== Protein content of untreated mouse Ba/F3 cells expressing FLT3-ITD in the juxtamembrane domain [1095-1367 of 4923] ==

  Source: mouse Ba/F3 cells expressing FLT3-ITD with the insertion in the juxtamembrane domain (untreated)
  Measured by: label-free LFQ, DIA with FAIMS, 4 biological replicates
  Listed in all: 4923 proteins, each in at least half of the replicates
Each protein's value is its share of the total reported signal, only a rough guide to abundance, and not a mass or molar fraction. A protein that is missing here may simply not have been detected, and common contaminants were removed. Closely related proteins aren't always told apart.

MMS19 nucleotide excision repair protein homolog (Mms19): 0.015%; Glycerol-3-phosphate dehydrogenase 1-like protein (Gpd1l): 0.015%; Ubiquitin-conjugating enzyme E2 variant 1 (Ube2v1): 0.015%; AH receptor-interacting protein (Aip): 0.015%; Long-chain-fatty-acid--CoA ligase 4 (Acsl4): 0.015%; Mitochondrial inner membrane m-AAA protease component AFG3L2 (Afg3l2): 0.015%; Ribonucleoside-diphosphate reductase subunit M2 (Rrm2): 0.015%; Destrin (Dstn): 0.015%; 5'(3')-deoxyribonucleotidase, cytosolic type (Nt5c): 0.015%; Elongator complex protein 3 (Elp3): 0.015%; Ribosomal RNA processing protein 1 homolog A (Rrp1): 0.015%; Ras-related protein Rab-10 (Rab10): 0.015%; Ubiquitin-protein ligase E3A (Ube3a): 0.015%; Ubiquitin carboxyl-terminal hydrolase 4 (Usp4): 0.015%; General transcription factor IIF subunit 2 (Gtf2f2): 0.015%; mRNA export factor (Rae1): 0.015%; FAST kinase domain-containing protein 4 (Tbrg4): 0.015%.
Serine/threonine-protein kinase 4 (Stk4): 0.015%; Carnitine O-palmitoyltransferase 2, mitochondrial (Cpt2): 0.015%; Nuclear pore complex protein Nup107 (Nup107): 0.015%; Oxysterol-binding protein-related protein 8 (Osbpl8): 0.015%; Endoplasmic reticulum metallopeptidase 1 (Ermp1): 0.015%; Kinectin 1 (Ktn1): 0.015%; Glycogen phosphorylase, brain form (Pygb): 0.015%; Serine/arginine repetitive matrix protein 2 (Srrm2): 0.015%; 26S proteasome non-ATPase regulatory subunit 4 (Psmd4): 0.014%; 4-trimethylaminobutyraldehyde dehydrogenase (Aldh9a1): 0.014%; E3 ubiquitin-protein ligase UBR2 (Ubr2): 0.014%; Ras-related protein Rab-2A (Rab2a): 0.014%; Heterogeneous nuclear ribonucleoprotein U-like protein 1 (Hnrnpul1): 0.014%; Signal transducer and activator of transcription 1 (Stat1): 0.014%; p21-activated protein kinase-interacting protein 1 (Pak1ip1): 0.014%; Probable ATP-dependent RNA helicase DDX27 (Ddx27): 0.014%; Elongin-C (Eloc): 0.014%.
Ras-related protein Rab-14 (Rab14): 0.014%; Formin-like protein 1 (Fmnl1): 0.014%; Large ribosomal subunit protein mL37 (Mrpl37): 0.014%; Histone H1.0 (H1-0): 0.014%, detected in 3 of 4; Exportin-T (Xpot): 0.014%; Exosome complex exonuclease RRP44 (Dis3): 0.014%; Dynamin-like GTPase OPA1, mitochondrial (Opa1): 0.014%; Ras suppressor protein 1 (Rsu1): 0.014%; Calcium homeostasis endoplasmic reticulum protein (Cherp): 0.014%; Splicing factor 3A subunit 2 (Sf3a2): 0.014%; Calpain-2 catalytic subunit (Capn2): 0.014%; Small nuclear ribonucleoprotein F (Snrpf): 0.014%; Neurolysin, mitochondrial (Nln): 0.014%; Dual specificity mitogen-activated protein kinase kinase 4 (Map2k4): 0.014%; Clathrin light chain A (Clta): 0.014%; Mitochondrial 2-oxoglutarate/malate carrier protein (Slc25a11): 0.014%; Protein mago nashi homolog 2 (Magohb/Magoh): 0.014%.
Cytochrome c oxidase subunit 1 (Mtco1): 0.014%; Protein transport protein Sec31A (Sec31a): 0.014%; Procollagen-lysine,2-oxoglutarate 5-dioxygenase 1 (Plod1): 0.014%; Cullin-4B (Cul4b): 0.014%; Translin-associated protein X (Tsnax): 0.014%; Mitochondrial-processing peptidase subunit alpha (Pmpca): 0.014%; Thymidylate synthase (Tyms): 0.014%; Metaxin-2 (Mtx2): 0.014%; Echinoderm microtubule-associated protein-like 4 (Eml4): 0.014%; Sodium/potassium-transporting ATPase subunit beta-3 (Atp1b3): 0.014%; Aurora kinase B (Aurkb): 0.014%; ATP-dependent DNA/RNA helicase DHX36 (Dhx36): 0.014%; Translocon-associated protein subunit alpha (Ssr1): 0.014%; Bromodomain-containing protein 4 (Brd4): 0.014%; Septin-6 (Septin6): 0.014%; Methionine adenosyltransferase 2 subunit beta (Mat2b): 0.014%; HEAT repeat-containing protein 3 (Heatr3): 0.014%.
60S ribosome subunit biogenesis protein NIP7 homolog (Nip7): 0.014%; AP-2 complex subunit beta (Ap2b1): 0.014%; PC4 and SFRS1-interacting protein (Psip1): 0.014%; Bystin (Bysl): 0.014%; RNA-binding protein FXR1 (Fxr1): 0.014%; Hsp70-binding protein 1 (Hspbp1): 0.014%; Inosine-5'-monophosphate dehydrogenase 1 (Impdh1): 0.014%; N-alpha-acetyltransferase 50 (Naa50): 0.014%; Lysine-specific demethylase 4A (Kdm4a): 0.014%; Acyl-protein thioesterase 2 (Lypla2): 0.014%; Endothelial differentiation-related factor 1 (Edf1): 0.014%; Ubiquitin carboxyl-terminal hydrolase 47 (Usp47): 0.014%; eIF5-mimic protein 2 (Bzw1): 0.014%; Very-long-chain 3-oxoacyl-CoA reductase (Hsd17b12): 0.014%; Ribosome biogenesis regulatory protein homolog (Rrs1): 0.014%; Transmembrane emp24 domain-containing protein 9 (Tmed9): 0.014%; Endoplasmic reticulum transmembrane helix translocase (Atp13a1): 0.014%.
Ubiquitin-fold modifier-conjugating enzyme 1 (Ufc1): 0.014%; Lysosomal alpha-glucosidase (Gaa): 0.014%; Aldo-keto reductase family 1 member A1 (Akr1a1): 0.014%; H-2 class I histocompatibility antigen, D-K alpha chain (H2-D1): 0.014%; RNA-binding protein 14 (Rbm14): 0.014%; Tyrosine-protein phosphatase non-receptor type 11 (Ptpn11): 0.014%; Phosphatidylinositol-binding clathrin assembly protein (Picalm): 0.014%; Aspartate--tRNA ligase, mitochondrial (Dars2): 0.014%; Acyl-CoA (8-3)-desaturase (Fads1): 0.014%; Succinate dehydrogenase cytochrome b560 subunit, mitochondrial (Sdhc): 0.014%; THUMP domain-containing protein 1 (Thumpd1): 0.014%; Nuclear RNA export factor 1 (Nxf1): 0.014%; Eukaryotic translation initiation factor 3 subunit G (Eif3g): 0.014%; Tubulin gamma-1 chain (Tubg1/Tubg2): 0.014%; Cytochrome c oxidase subunit 2 (Mtco2): 0.014%, detected in 3 of 4; [Pyruvate dehydrogenase (acetyl-transferring)] kinase isozyme 3, mitochondrial (Pdk3): 0.014%; Hydroxymethylglutaryl-CoA synthase, cytoplasmic (Hmgcs1): 0.014%.
Large proline-rich protein BAG6 (Bag6): 0.014%; Interferon regulatory factor 2-binding protein 2 (Irf2bp2): 0.014%; U6 snRNA-associated Sm-like protein LSm4 (Lsm4): 0.013%; Rho-related GTP-binding protein RhoG (Rhog): 0.013%; SRA stem-loop-interacting RNA-binding protein, mitochondrial (Slirp): 0.013%; Adenine phosphoribosyltransferase (Aprt): 0.013%; Peptidyl-prolyl cis-trans isomerase FKBP5 (Fkbp5): 0.013%; Probable ATP-dependent RNA helicase DDX56 (Ddx56): 0.013%; Histone acetyltransferase type B catalytic subunit (Hat1): 0.013%; Nardilysin (Nrdc): 0.013%; Serine/threonine-protein kinase OSR1 (Oxsr1): 0.013%; Copine-1 (Cpne1): 0.013%; Small ubiquitin-related modifier 1 (Sumo1): 0.013%; Oxysterol-binding protein 1 (Osbp): 0.013%; TFG protein (Tfg): 0.013%; Polyadenylate-binding protein 2 (Pabpn1): 0.013%; Scaffold attachment factor B2 (Safb2): 0.013%.
ATPase family gene 2 protein homolog A (Afg2a): 0.013%; Microtubule-associated protein RP/EB family member 1 (Mapre1): 0.013%; Putative phospholipase B-like 2 (Plbd2): 0.013%; Ceramide synthase 2 (Cers2): 0.013%; BolA-like protein 1 (Bola1): 0.013%; Biliverdin reductase A (Blvra): 0.013%; Annexin A7 (Anxa7): 0.013%; Transformer-2 protein homolog beta (Tra2b): 0.013%; Small ribosomal subunit protein mS29 (Dap3): 0.013%; Small ribosomal subunit protein mS34 (Mrps34): 0.013%; Tubulin-specific chaperone A (Tbca): 0.013%; Cytoplasmic FMR1-interacting protein 2 (Cyfip2): 0.013%; Elongator complex protein 2 (Elp2): 0.013%; Mitochondrial import inner membrane translocase subunit TIM50 (Timm50): 0.013%; FXYD domain-containing ion transport regulator 5 (Fxyd5): 0.013%; Phosphofurin acidic cluster sorting protein 1 (Pacs1): 0.013%; Dynactin subunit 1 (Dctn1): 0.013%.
Leucine-rich repeat-containing protein 40 (Lrrc40): 0.013%; Protein phosphatase 1 regulatory subunit 7 (Ppp1r7): 0.013%; Cation-dependent mannose-6-phosphate receptor (M6pr): 0.013%; Bifunctional methylenetetrahydrofolate dehydrogenase/cyclohydrolase, mitochondrial (Mthfd2): 0.013%; Coatomer subunit gamma-2 (Copg2): 0.013%; Small ribosomal subunit protein uS14 (Rps29): 0.013%; Syntenin-1 (Sdcbp): 0.013%; Protein SEC13 homolog (Sec13): 0.013%; Probable RNA-binding protein EIF1AD (Eif1ad): 0.013%; RNA-binding protein 15 (Rbm15): 0.013%; Sorting nexin-3 (Snx3): 0.013%; Large ribosomal subunit protein eL38 (Rpl38): 0.013%, detected in 3 of 4; Histone deacetylase 2 (Hdac2): 0.013%; LRP chaperone MESD (Mesd): 0.013%; Protein SGT1 homolog (Sugt1): 0.013%; Nucleolysin TIAR (Tial1): 0.013%; Intermembrane lipid transfer protein VPS13C (Vps13c): 0.013%.
Calpain small subunit 1 (Capns1): 0.013%; THO complex subunit 3 (Thoc3): 0.012%; Interferon-induced transmembrane protein 3 (Ifitm3): 0.012%; Double-strand break repair protein MRE11 (Mre11): 0.012%; Prefoldin subunit 1 (Pfdn1): 0.012%; Prefoldin subunit 6 (Pfdn6): 0.012%; ATP synthase F(0) complex subunit g, mitochondrial (Atp5mg): 0.012%; Adapter Sh3bgrl (Sh3bgrl): 0.012%; Double-strand-break repair protein rad21 homolog (Rad21): 0.012%; Replication factor C subunit 1 (Rfc1): 0.012%; Inositol monophosphatase 1 (Impa1): 0.012%; Phosphoribosyl pyrophosphate synthase-associated protein 2 (Prpsap2): 0.012%; WD repeat-containing protein 74 (Wdr74): 0.012%; Mini-chromosome maintenance complex-binding protein (Mcmbp): 0.012%; Targeting protein for Xklp2 (Tpx2): 0.012%; Prefoldin subunit 2 (Pfdn2): 0.012%; Proteasome assembly chaperone 3 (Psmg3): 0.012%.
N-alpha-acetyltransferase 25, NatB auxiliary subunit (Naa25): 0.012%; Ras GTPase-activating-like protein IQGAP2 (Iqgap2): 0.012%; Serine/threonine-protein phosphatase 2A 65 kDa regulatory subunit A beta isoform (Ppp2r1b): 0.012%; MYG1 exonuclease (Myg1): 0.012%; Guanine nucleotide-binding protein-like 3 (Gnl3): 0.012%; AMP deaminase 2 (Ampd2): 0.012%; Inositol monophosphatase 2 (Impa2): 0.012%; Cathepsin Z (Ctsz): 0.012%; NudC domain-containing protein 1 (Nudcd1): 0.012%; ADP-dependent glucokinase (Adpgk): 0.012%; Non-SMC condensin I complex, subunit G (Ncapg): 0.012%; Cytochrome c, somatic (Cycs): 0.012%; Importin-4 (Ipo4): 0.012%; (E3-independent) E2 ubiquitin-conjugating enzyme UBE2O (Ube2o): 0.012%; Sorting and assembly machinery component 50 homolog (Samm50): 0.012%; Gem-associated protein 5 (Gemin5): 0.012%; Programmed cell death protein 5 (Pdcd5): 0.012%.
Activating signal cointegrator 1 complex subunit 3 (Ascc3): 0.012%; tRNA (guanosine(18)-2'-O)-methyltransferase TARBP1 (Tarbp1): 0.012%; COP9 signalosome complex subunit 5 (Cops5): 0.012%; Protein kinase C and casein kinase substrate in neurons protein 2 (Pacsin2): 0.012%; Transmembrane emp24 domain-containing protein 2 (Tmed2): 0.012%; Cytochrome c oxidase subunit 5B, mitochondrial (Cox5b): 0.012%; Cyclin-dependent kinase 11B (Cdk11b): 0.012%; U4/U6 small nuclear ribonucleoprotein Prp3 (Prpf3): 0.012%; Kinesin-like protein KIF2A (Kif2a): 0.012%; Probable E3 ubiquitin-protein ligase HERC4 (Herc4): 0.012%; Enhancer of rudimentary homolog (Erh): 0.012%; U3 small nucleolar RNA-associated protein 4 homolog (Utp4): 0.012%; BMS1 homolog, ribosome assembly protein (Yeast) (Bms1): 0.012%; Inorganic pyrophosphatase 2, mitochondrial (Ppa2): 0.012%; ADP-ribosylation factor-like protein 3 (Arl3): 0.012%; Nuclear pore complex protein Nup153 (Nup153): 0.012%; Serine/threonine-protein kinase 26 (Stk26): 0.012%.
Sec1 family domain-containing protein 1 (Scfd1): 0.012%; Lymphocyte-specific helicase (Hells): 0.012%; Copine-3 (Cpne3): 0.012%; GPI-anchor transamidase component PIGS (Pigs): 0.012%; Homeobox protein Rhox5 (Rhox5): 0.012%; 14 kDa phosphohistidine phosphatase (Phpt1): 0.012%; Multifunctional methyltransferase subunit TRM112-like protein (Trmt112): 0.012%; Lysine-specific histone demethylase 1A (Kdm1a): 0.012%; Pericentriolar material 1 protein (Pcm1): 0.012%; Prostaglandin G/H synthase 1 (Ptgs1): 0.012%; Enhancer of mRNA-decapping protein 3 (Edc3): 0.011%; ATP synthase peripheral stalk subunit OSCP, mitochondrial (Atp5po): 0.011%; Protein FRG1 (Frg1): 0.011%; Heat shock 70 kDa protein 4L (Hspa4l): 0.011%; NADH dehydrogenase [ubiquinone] iron-sulfur protein 2, mitochondrial (Ndufs2): 0.011%; Nuclear pore complex protein Nup214 (Nup214): 0.011%; BOS complex subunit NCLN (Ncln): 0.011%.
Cytochrome b-c1 complex subunit 7 (Uqcrb): 0.011%; Vesicle-trafficking protein SEC22b (Sec22b): 0.011%; Tax1-binding protein 1 homolog (Tax1bp1): 0.011%; Propionyl-CoA carboxylase alpha chain, mitochondrial (Pcca): 0.011%; Ankyrin repeat domain-containing protein 17 (Ankrd17): 0.011%; Complex I assembly factor ACAD9, mitochondrial (Acad9): 0.011%; Protein dpy-30 homolog (Dpy30): 0.011%; Exportin-7 (Xpo7): 0.011%; Serine/arginine-rich splicing factor 2 (Srsf2): 0.011%, detected in 3 of 4; Enoyl-CoA delta isomerase 1, mitochondrial (Eci1): 0.011%; Aflatoxin B1 aldehyde reductase member 2 (Akr7a2): 0.011%; Beta-hexosaminidase subunit beta (Hexb): 0.011%; Histone deacetylase complex subunit SAP18 (Sap18): 0.011%; Protein transport protein Sec61 subunit beta (Sec61b): 0.011%; Nck-associated protein 1-like (Nckap1l): 0.011%; Ubiquitin carboxyl-terminal hydrolase 10 (Usp10): 0.011%; SEC24 homolog C, COPII coat complex component (Sec24c): 0.011%.
Protein LSM14 homolog A (Lsm14a): 0.011%; Oxygen-dependent coproporphyrinogen-III oxidase, mitochondrial (Cpox): 0.011%; Reticulocalbin-1 (Rcn1): 0.011%; Microtubule-associated protein 1S (Map1s): 0.011%; Serine/threonine-protein phosphatase 4 catalytic subunit (Ppp4c): 0.011%; Phosphatidylinositol 3,4,5-trisphosphate 5-phosphatase 1 (Inpp5d): 0.011%; 5-hydroxymethyl-dUMP N-hydrolase (Dnph1): 0.011%; B-TFIID TATA-box binding protein associated factor 1 (Btaf1): 0.011%; Cleavage stimulation factor subunit 2 (Cstf2): 0.011%; GTP-binding protein 1 (Gtpbp1): 0.011%; Paired amphipathic helix protein Sin3a (Sin3a): 0.011%; U2 small nuclear ribonucleoprotein B'' (Snrpb2): 0.011%; Hepatoma-derived growth factor-related protein 2 (Hdgfl2): 0.011%; Programmed cell death protein 10 (Pdcd10): 0.011%; Lysine-specific demethylase 3B (Kdm3b): 0.011%; V-type proton ATPase subunit E 1 (Atp6v1e1): 0.011%; Nucleolar protein 14 (Nop14): 0.011%.
Retinol dehydrogenase 11 (Rdh11): 0.011%; Guanine nucleotide-binding protein G(s) subunit alpha isoforms short (Gnas): 0.011%; Mixed lineage kinase domain-like protein (Mlkl): 0.011%; Importin-9 (Ipo9): 0.011%; SNW domain-containing protein 1 (Snw1): 0.011%; Acyl-CoA 6-desaturase (Fads2): 0.011%; Zinc phosphodiesterase ELAC protein 2 (Elac2): 0.011%; Sideroflexin-3 (Sfxn3): 0.011%; Echinoderm microtubule-associated protein-like 2 (Eml2): 0.011%; Ras-related protein Rab-21 (Rab21): 0.011%; Protein-tyrosine kinase 2-beta (Ptk2b): 0.011%; Periodic tryptophan protein 1 homolog (Pwp1): 0.011%; Pachytene checkpoint protein 2 homolog (Trip13): 0.011%; Protein-arginine deiminase type-4 (Padi4): 0.011%; Leucine-rich repeat-containing protein 47 (Lrrc47): 0.011%; U3 small nucleolar ribonucleoprotein protein MPP10 (Mphosph10): 0.011%; Malectin (Mlec): 0.011%.
Integrator complex subunit 3 (Ints3): 0.011%.